Acid-extracted chromatin proteins from cultured Nitrososphaera viennensis cells

Nitrososphaera viennensis is an ammonia-oxidizing archaeon from soil, one of several species sampled to trace where eukaryotic chromatin came from. Some archaea package their DNA with small histone proteins related to the eukaryotic core histones. Cells were treated with acid to pull out basic, DNA-bound proteins such as histones. The proteins were then chemically derivatized with propionic anhydride, which blocks lysines so that trypsin cuts only after arginine, before being analysed by mass spectrometry.

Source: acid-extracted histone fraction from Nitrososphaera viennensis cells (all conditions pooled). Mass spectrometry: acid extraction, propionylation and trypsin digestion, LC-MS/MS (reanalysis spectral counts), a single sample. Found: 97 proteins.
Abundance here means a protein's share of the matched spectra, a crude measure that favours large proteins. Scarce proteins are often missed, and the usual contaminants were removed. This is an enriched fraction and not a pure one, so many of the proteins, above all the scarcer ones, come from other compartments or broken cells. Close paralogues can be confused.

Uncharacterized protein (NVIE_016740): 11%; Uncharacterized protein (NVIE_014250): 4.7%; Uncharacterized protein (NVIE_010650): 3.3%; DNA/RNA-binding protein Alba (albA2): 3%; Ferritin, Dps family protein (dps3): 2.4%; Elongation factor 1-alpha (ef1a): 2.4%; Uncharacterized protein (NVIE_027300): 2.4%; Uncharacterized protein (NVIE_1457): 1.9%; Small ribosomal subunit protein uS11 (rps11p): 1.5%; Uncharacterized protein (NVIE_021440): 1.5%; 30S ribosomal protein S24e (rps24e): 1.5%; Uncharacterized protein (NVIE_002240): 1.5%; Uncharacterized protein (NVIE_020970): 1.5%; Roadblock/LAMTOR2 domain-containing protein (NVIE_016030): 1.5%; Small ribosomal subunit protein uS15 (rps15p): 1.3%; Heat shock protein Hsp20 (hsp20-4): 1.3%.
TRAM domain-containing protein (NVIE_003690): 1.3%; Archaeal thermosome (ths5): 1.3%; Deoxyribonuclease/rho motif related TRAM protein (NVIE_026250): 1.2%; Large ribosomal subunit protein uL18 (rpl18p): 1.2%; PEFG-CTERM sorting domain-containing protein (NVIE_013530): 1.2%; Prefoldin subunit beta (pfdB): 1.2%; Archaeal histone (NVIE_010150): 1.2%; Uncharacterized protein (NVIE_019190): 1.2%; DNA/RNA-binding protein Alba (albA): 1%; Large ribosomal subunit protein eL31 (rpl31e): 1%; Uncharacterized protein (NVIE_007860): 1%; Putative SirA family protein (NVIE_008180): 1%; Small ribosomal subunit protein eS19 (rps19e): 1%; Uncharacterized protein (NVIE_014340): 1%; Thioredoxin (trxA2): 0.89%; Large ribosomal subunit protein eL42 (rpl44e): 0.89%.
UPF0147 protein NVIE_006610 (NVIE_006610): 0.89%; Proteasome subunit alpha (psmA1): 0.89%; DUF2024 family protein (NVIE_026300): 0.89%; Uncharacterized protein (NVIE_013050): 0.89%; Uncharacterized protein (NVIE_001700): 0.89%; Large ribosomal subunit protein uL1 (rpl1p): 0.89%; Uncharacterized protein (NVIE_007960): 0.89%; Putative 4Fe-4S ferredoxin iron-sulfur binding domain protein (NVIE_023810): 0.89%; Large ribosomal subunit protein uL2 (rpl2p): 0.89%; A-type ATP synthase subunit E (atpE): 0.89%; Putative nucleic acid binding OB-fold tRNA/helicase-type (NVIE_009740): 0.89%; Large ribosomal subunit protein P1 (rpl12p): 0.74%; Peptidase (NVIE_000010): 0.74%; 30S ribosomal protein S17e (rps17e): 0.74%; Large ribosomal subunit protein uL24 (rpl24p): 0.74%; Biotin carboxyl carrier protein of putative acetyl-CoA/ propionyl-CoA carboxylase (accA): 0.74%.
Archaeal thermosome (thsA): 0.74%; Uncharacterized protein (NVIE_011380): 0.74%; DUF541 domain-containing protein (NVIE_006880): 0.74%; Large ribosomal subunit protein eL19 (rpl19e): 0.74%; C2H2-type domain-containing protein (NVIE_005790): 0.74%; DUF59 domain-containing protein (NVIE_002710): 0.59%; Protein GrpE (grpE): 0.59%; Putative polyketide cyclase/dehydrase (NVIE_027600): 0.59%; Uncharacterized protein (NVIE_016590): 0.59%; Fructose-1,6-bisphosphate aldolase/phosphatase (fbp): 0.59%; Carboxypeptidase regulatory-like domain-containing protein (NVIE_014210): 0.59%; Small ribosomal subunit protein eS28 (rps28e): 0.59%; Ammonia monooxygenase subunit B (amoB): 0.59%; Small ribosomal subunit protein eS8 (rps8e): 0.59%; CoA-binding protein (NVIE_003120): 0.59%; NTP pyrophosphohydrolase MazG putative catalytic core domain-containing protein (NVIE_024200): 0.59%.
LemA family protein (NVIE_017520): 0.59%; SpoVT-AbrB domain-containing protein (NVIE_002490): 0.59%; Methyl-accepting transducer domain-containing protein (NVIE_028690): 0.59%; Small ribosomal subunit protein uS13 (rps13p): 0.59%; Uncharacterized protein (NVIE_018270): 0.59%; Small ribosomal subunit protein uS3 (rps3p): 0.59%; 50S ribosomal protein L18e (rpl18e): 0.59%; 30S ribosomal protein S3ae (rps3ae): 0.59%; Small ribosomal subunit protein uS17 (rps17p): 0.59%; Large ribosomal subunit protein eL21 (rpl21e): 0.59%; Putative ribosome maturation protein SDO1 (NVIE_000230): 0.59%; 50S ribosomal protein L4p (rpl4p): 0.44%; DNA-binding protein (NVIE_024410): 0.44%; Uncharacterized protein (NVIE_020250): 0.44%; Zinc-ribbon domain-containing protein (NVIE_018880): 0.44%; Peptidyl-prolyl cis-trans isomerase (NVIE_012080): 0.44%.
PspA-associated domain-containing protein (NVIE_027480): 0.44%; Uncharacterized protein (NVIE_027290): 0.44%; Superoxide dismutase (sodA): 0.44%; Putative pterin-4-alpha-carbinolamine dehydratase (NVIE_028070): 0.44%; Uncharacterized protein (NVIE_026960): 0.44%; Heat-shock protein Hsp20 (hsp20-2): 0.44%; Uncharacterized protein (NVIE_021780): 0.44%; Large ribosomal subunit protein eL8 (rpl7ae): 0.44%; Putative glyoxalase/bleomycin resistance protein/dioxygenase (NVIE_025150): 0.44%; Protein translocase subunit SecY (secY): 0.44%; 50S ribosomal protein L3 (rpl3p): 0.44%; Uncharacterized protein (NVIE_001800): 0.44%; Putative polyketide cyclase/dehydrase (NVIE_011330): 0.44%; Large ribosomal subunit protein uL22 (rpl22p): 0.44%; Putative deoxyribonuclease/rho motif-related TRAM-domain containing protein (NVIE_000460): 0.44%; Deoxyribonuclease/rho motif-related TRAM domain containing protein (NVIE_003620): 0.44%.
Small ribosomal subunit protein eS6 (rps6e): 0.44%.

Nucleic-acid-binding proteins are prominent: an Alba DNA/RNA-binding protein and a Dps-family ferritin sit near the top, a second Alba protein and an archaeal histone rank lower, and many small basic ribosomal proteins are present. Several of the highest-ranked proteins are uncharacterized. Because this is an acid-soluble fraction rather than a whole-cell lysate, the order reflects how readily each protein is extracted by acid as well as how much of it the cell makes.